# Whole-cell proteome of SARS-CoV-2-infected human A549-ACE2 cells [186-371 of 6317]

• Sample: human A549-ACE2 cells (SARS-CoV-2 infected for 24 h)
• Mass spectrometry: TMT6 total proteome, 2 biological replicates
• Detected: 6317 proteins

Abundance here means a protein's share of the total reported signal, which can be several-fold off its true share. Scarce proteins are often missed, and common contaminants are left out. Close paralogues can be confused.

| Rank | Gene name | Name | Share (%) |
| --- | --- | --- | --- |
| 186 | IMPDH2 | Inosine-5'-monophosphate dehydrogenase 2 | 0.08 |
| 187 | IARS1 | Isoleucine--tRNA ligase, cytoplasmic | 0.08 |
| 188 | SEPTIN7 | Septin-7 | 0.079 |
| 189 | HNRNPUL1 | Heterogeneous nuclear ribonucleoprotein U-like protein 1 | 0.079 |
| 190 | CTNNA1 | Catenin alpha-1 | 0.079 |
| 191 | DNAJC7 | DnaJ homolog subfamily C member 7 | 0.079 |
| 192 | PABPC1 | Poly(A) binding protein, cytoplasmic 1, isoform CRA_e | 0.079 |
| 193 | CCT7 | T-complex protein 1 subunit eta | 0.078 |
| 194 | COPB2 | Coatomer subunit beta' | 0.078 |
| 195 | GDI2 | Rab GDP dissociation inhibitor beta | 0.078 |
| 196 | MCM7 | DNA replication licensing factor MCM7 | 0.078 |
| 197 | SUPT16H | FACT complex subunit SPT16 | 0.078 |
| 198 | IARS2 | Isoleucine--tRNA ligase, mitochondrial | 0.077 |
| 199 | TGM2 | Protein-glutamine gamma-glutamyltransferase 2 | 0.077 |
| 200 | PSAT1 | Phosphoserine aminotransferase | 0.077 |
| 201 | ALDH3A1 | Aldehyde dehydrogenase, dimeric NADP-preferring | 0.077 |
| 202 | DDB1 | DNA damage-binding protein 1 | 0.077 |
| 203 | EPHX1 | Epoxide hydrolase 1 | 0.076 |
| 204 | MCM5 | DNA replication licensing factor MCM5 | 0.076 |
| 205 | TUFM | Elongation factor Tu, mitochondrial | 0.076 |
| 206 | NASP | Nuclear autoantigenic sperm protein | 0.076 |
| 207 | POR | NADPH--hemoprotein reductase | 0.076 |
| 208 | BCLAF1 | Bcl-2-associated transcription factor 1 | 0.075 |
| 209 | EIF3B | Eukaryotic translation initiation factor 3 subunit B | 0.075 |
| 210 | CALD1 | Caldesmon | 0.075 |
| 211 | SFN | 14-3-3 protein sigma | 0.075 |
| 212 | EIF4G2 | Eukaryotic translation initiation factor 4 gamma 2 | 0.075 |
| 213 | PHB2 | Prohibitin-2 | 0.075 |
| 214 | IDE | Insulin-degrading enzyme | 0.075 |
| 215 | NAT10 | RNA cytidine acetyltransferase | 0.075 |
| 216 | PSMD1 | 26S proteasome non-ATPase regulatory subunit 1 | 0.074 |
| 217 | AFG3L2 | Mitochondrial inner membrane m-AAA protease component AFG3L2 | 0.074 |
| 218 | ARCN1 | Coatomer subunit delta | 0.073 |
| 219 | CAD | Multifunctional protein CAD | 0.073 |
| 220 | MYO18A | Unconventional myosin-XVIIIa | 0.073 |
| 221 | RPS3 | Small ribosomal subunit protein uS3 | 0.073 |
| 222 | TRIM28 | Transcription intermediary factor 1-beta | 0.073 |
| 223 | PA2G4 | Proliferation-associated protein 2G4 | 0.073 |
| 224 | MCM2 | DNA replication licensing factor MCM2 | 0.072 |
| 225 | NAA15 | N-alpha-acetyltransferase 15, NatA auxiliary subunit | 0.072 |
| 226 | EEA1 | Early endosome antigen 1 | 0.072 |
| 227 | GANAB | Neutral alpha-glucosidase AB | 0.072 |
| 228 | TMPO | Lamina-associated polypeptide 2, isoform alpha | 0.072 |
| 229 | MCM4 | DNA replication licensing factor MCM4 | 0.072 |
| 230 | TPI1 | Triosephosphate isomerase | 0.072 |
| 231 | SF3B2 | Splicing factor 3B subunit 2 | 0.072 |
| 232 | TOMM70 | Mitochondrial import receptor subunit TOM70 | 0.072 |
| 233 | PTGR1 | Prostaglandin reductase 1 | 0.072 |
| 234 | MDH2 | Malate dehydrogenase, mitochondrial | 0.072 |
| 235 | YWHAH | 14-3-3 protein eta | 0.071 |
| 236 | HNRNPR | Heterogeneous nuclear ribonucleoprotein R | 0.071 |
| 237 | DIAPH1 | Protein diaphanous homolog 1 | 0.071 |
| 238 | PYGB | Glycogen phosphorylase, brain form | 0.071 |
| 239 | SERPINB1 | Leukocyte elastase inhibitor | 0.071 |
| 240 | RPLP0 | Large ribosomal subunit protein uL10 | 0.071 |
| 241 | EIF3L | Eukaryotic translation initiation factor 3 subunit L | 0.07 |
| 242 | RPS3A | Small ribosomal subunit protein eS1 | 0.07 |
| 243 | PLIN3 | Perilipin-3 | 0.07 |
| 244 | CSE1L | Exportin-2 | 0.069 |
| 245 | LMO7 | LIM domain only protein 7 | 0.069 |
| 246 | YLPM1 | YLP motif-containing protein 1 | 0.069 |
| 247 | SPAG9 | C-Jun-amino-terminal kinase-interacting protein 4 | 0.069 |
| 248 | NQO1 | NAD(P)H dehydrogenase [quinone] 1 | 0.069 |
| 249 | RPL7A | Large ribosomal subunit protein eL8 | 0.068 |
| 250 | MYO1B | Unconventional myosin-Ib | 0.068 |
| 251 | PGM1 | Phosphoglucomutase-1 | 0.068 |
| 252 | CTTN | Src substrate cortactin | 0.068 |
| 253 | PUF60 | Poly(U)-binding-splicing factor PUF60 | 0.068 |
| 254 | RNF213 | E3 ubiquitin-protein ligase RNF213 | 0.068 |
| 255 | DDX1 | ATP-dependent RNA helicase DDX1 | 0.068 |
| 256 | HNRNPUL2 | Heterogeneous nuclear ribonucleoprotein U-like protein 2 | 0.067 |
| 257 | ETFA | Electron transfer flavoprotein subunit alpha, mitochondrial | 0.067 |
| 258 | RPN1 | Dolichyl-diphosphooligosaccharide--protein glycosyltransferase subunit 1 | 0.067 |
| 259 | TPM4 | Tropomyosin alpha-4 chain | 0.067 |
| 260 | ROCK2 | Rho-associated protein kinase 2 | 0.067 |
| 261 | STAT1 | Signal transducer and activator of transcription | 0.067 |
| 262 | PSMC5 | 26S proteasome regulatory subunit 8 | 0.066 |
| 263 | BASP1 | Brain acid soluble protein 1 | 0.066 |
| 264 | PSMD3 | 26S proteasome non-ATPase regulatory subunit 3 | 0.066 |
| 265 | ANXA5 | Annexin A5 | 0.066 |
| 266 | THRAP3 | Thyroid hormone receptor-associated protein 3 | 0.066 |
| 267 | CHD4 | DNA helicase | 0.065 |
| 268 | ILF3 | Interleukin enhancer-binding factor 3 | 0.065 |
| 269 | XRCC5 | X-ray repair cross-complementing protein 5 | 0.065 |
| 270 | USO1 | General vesicular transport factor p115 | 0.065 |
| 271 | SF3B3 | Splicing factor 3B subunit 3 | 0.064 |
| 272 | SLC25A3 | Solute carrier family 25 member 3 | 0.064 |
| 273 | BCAP31 | B-cell receptor-associated protein 31 | 0.064 |
| 274 | MCM6 | DNA replication licensing factor MCM6 | 0.064 |
| 275 | ATP5F1B | ATP synthase F(1) complex subunit beta, mitochondrial | 0.064 |
| 276 | HYOU1 | Hypoxia up-regulated protein 1 | 0.063 |
| 277 | RECQL | ATP-dependent DNA helicase Q1 | 0.063 |
| 278 | RPL7 | Large ribosomal subunit protein uL30 | 0.063 |
| 279 | PSMA3 | Proteasome subunit alpha type-3 | 0.063 |
| 280 | IKBIP | Inhibitor of nuclear factor kappa-B kinase-interacting protein | 0.063 |
| 281 | PRDX6 | Peroxiredoxin-6 | 0.063 |
| 282 | HSPH1 | Heat shock protein 105 kDa | 0.063 |
| 283 | BAZ1B | Tyrosine-protein kinase BAZ1B | 0.062 |
| 284 | TPM3 | Tropomyosin alpha-3 chain | 0.062 |
| 285 | TRAP1 | Heat shock protein 75 kDa, mitochondrial | 0.062 |
| 286 | DCTN1 | Dynactin subunit 1 | 0.062 |
| 287 | PDIA6 | Protein disulfide-isomerase A6 | 0.062 |
| 288 | MTREX | Exosome RNA helicase MTR4 | 0.062 |
| 289 | GART | Trifunctional purine biosynthetic protein adenosine-3 | 0.062 |
| 290 | UGGT1 | UDP-glucose:glycoprotein glucosyltransferase 1 | 0.062 |
| 291 | PHB1 | Prohibitin 1 | 0.061 |
| 292 | DDX18 | ATP-dependent RNA helicase DDX18 | 0.061 |
| 293 | RUVBL1 | RuvB-like 1 | 0.061 |
| 294 | SNRNP70 | U1 small nuclear ribonucleoprotein 70 kDa | 0.061 |
| 295 | UBTF | Nucleolar transcription factor 1 | 0.061 |
| 296 | PRPF40A | Pre-mRNA-processing factor 40 homolog A | 0.06 |
| 297 | YARS1 | Tyrosine--tRNA ligase, cytoplasmic | 0.06 |
| 298 | KARS1 | Lysine--tRNA ligase | 0.06 |
| 299 | SRP72 | Signal recognition particle subunit SRP72 | 0.06 |
| 300 | VAPA | Vesicle-associated membrane protein-associated protein A | 0.06 |
| 301 | PSMC3 | 26S proteasome regulatory subunit 6A | 0.06 |
| 302 | STRAP | Serine-threonine kinase receptor-associated protein | 0.06 |
| 303 | USP9X | Ubiquitin carboxyl-terminal hydrolase 9X | 0.06 |
| 304 | NPEPPS | Aminopeptidase | 0.06 |
| 305 | RTCB | RNA-splicing ligase RtcB homolog | 0.06 |
| 306 | VPS13C | Intermembrane lipid transfer protein VPS13C | 0.06 |
| 307 | LASP1 | LIM and SH3 domain protein 1 | 0.059 |
| 308 | GSR | Glutathione reductase, mitochondrial | 0.059 |
| 309 | ATIC | Bifunctional purine biosynthesis protein ATIC | 0.059 |
| 310 | DHX29 | ATP-dependent RNA helicase DHX29 | 0.059 |
| 311 | MYBBP1A | Myb-binding protein 1A | 0.058 |
| 312 | ABCF1 | ATP-binding cassette sub-family F member 1 | 0.058 |
| 313 | XPO1 | Exportin-1 | 0.058 |
| 314 | DDX23 | Probable ATP-dependent RNA helicase DDX23 | 0.058 |
| 315 | PGAM1 | Phosphoglycerate mutase 1 | 0.058 |
| 316 | DDX5 | DEAD box protein 5 | 0.058 |
| 317 | DLD | Dihydrolipoyl dehydrogenase | 0.058 |
| 318 | RPS11 | Small ribosomal subunit protein uS17 | 0.058 |
| 319 | VARS1 | Valine--tRNA ligase | 0.058 |
| 320 | RPL6 | Large ribosomal subunit protein eL6 | 0.058 |
| 321 | UTRN | Utrophin | 0.057 |
| 322 | ACTR2 | Actin-related protein 2 | 0.057 |
| 323 | PSMC1 | 26S proteasome regulatory subunit 4 | 0.057 |
| 324 | THOC2 | THO complex subunit 2 | 0.057 |
| 325 | ARPC2 | Actin-related protein 2/3 complex subunit 2 | 0.057 |
| 326 | SF3A1 | Splicing factor 3A subunit 1 | 0.057 |
| 327 | UQCRC2 | Cytochrome b-c1 complex subunit 2, mitochondrial | 0.057 |
| 328 | ALDH2 | Aldehyde dehydrogenase, mitochondrial | 0.057 |
| 329 | SRRT | Serrate RNA effector molecule homolog | 0.056 |
| 330 | TNKS1BP1 | 182 kDa tankyrase-1-binding protein | 0.056 |
| 331 | HSD17B4 | Peroxisomal multifunctional enzyme type 2 | 0.056 |
| 332 | CHCHD3 | MICOS complex subunit MIC19 | 0.056 |
| 333 | COPB1 | Coatomer subunit beta | 0.056 |
| 334 | RAN | GTP-binding nuclear protein Ran | 0.056 |
| 335 | BZW2 | Basic leucine zipper and W2 domain-containing protein 2 | 0.055 |
| 336 | ATXN2L | Ataxin-2-like protein | 0.055 |
| 337 | SUPT5H | Transcription elongation factor SPT5 | 0.055 |
| 338 | GFM1 | Elongation factor G, mitochondrial | 0.055 |
| 339 | CDC37 | Hsp90 co-chaperone Cdc37 | 0.055 |
| 340 | TFRC | Transferrin receptor protein 1 | 0.055 |
| 341 | IDH1 | Isocitrate dehydrogenase [NADP] cytoplasmic | 0.055 |
| 342 | WDR1 | WD repeat-containing protein 1 | 0.055 |
| 343 | NSF | Vesicle-fusing ATPase | 0.055 |
| 344 | TCERG1 | Transcription elongation regulator 1 | 0.055 |
| 345 | SLK | STE20-like serine/threonine-protein kinase | 0.054 |
| 346 | ACIN1 | Apoptotic chromatin condensation inducer in the nucleus | 0.054 |
| 347 | SMARCA5 | SWI/SNF-related matrix-associated actin-dependent regulator of chromatin subfamily A member 5 | 0.054 |
| 348 | CAPZB | F-actin-capping protein subunit beta | 0.054 |
| 349 | MAT2A | S-adenosylmethionine synthase isoform type-2 | 0.054 |
| 350 | ACACA | Acetyl-CoA carboxylase 1 | 0.054 |
| 351 | GOT1 | Aspartate aminotransferase, cytoplasmic | 0.054 |
| 352 | FSCN1 | Fascin | 0.054 |
| 353 | ARHGDIA | Rho GDP-dissociation inhibitor 1 | 0.054 |
| 354 | MCM3 | DNA replication licensing factor MCM3 | 0.053 |
| 355 | SERPINH1 | Serpin H1 | 0.053 |
| 356 | CFL1 | Cofilin-1 | 0.053 |
| 357 | LAMB1 | Laminin subunit beta-1 | 0.053 |
| 358 | DST | Dystonin | 0.053 |
| 359 | SUCLG2 | Succinate--CoA ligase [GDP-forming] subunit beta, mitochondrial | 0.053 |
| 360 | FLII | Protein flightless-1 homolog | 0.053 |
| 361 | ANXA6 | Annexin | 0.053 |
| 362 | C1QBP | Complement component 1 Q subcomponent-binding protein, mitochondrial | 0.053 |
| 363 | ADSS2 | Adenylosuccinate synthetase isozyme 2 | 0.053 |
| 364 | ASPH | Aspartyl/asparaginyl beta-hydroxylase | 0.053 |
| 365 | EIF4A1 | Eukaryotic initiation factor 4A-I | 0.053 |
| 366 | NSUN2 | RNA cytosine C(5)-methyltransferase NSUN2 | 0.053 |
| 367 | GCLC | Glutamate--cysteine ligase catalytic subunit | 0.053 |
| 368 | XRN2 | 5'-3' exoribonuclease 2 | 0.052 |
| 369 | TOP1 | DNA topoisomerase 1 | 0.052 |
| 370 | CCAR2 | Cell cycle and apoptosis regulator protein 2 | 0.052 |
| 371 | NSFL1C | NSFL1 cofactor p47 | 0.052 |